# Integrin beta (ITGB2), Macaca fascicularis [A0A2K5U3H3]

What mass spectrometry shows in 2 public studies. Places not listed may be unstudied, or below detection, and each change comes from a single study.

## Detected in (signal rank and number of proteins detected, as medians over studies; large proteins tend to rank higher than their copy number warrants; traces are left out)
* spinal cord	rank 1400 of 5200 (1 study)
* cerebral cortex	rank 2400 of 5300 (1 study)
* liver	rank 2600 of 4300 (1 study)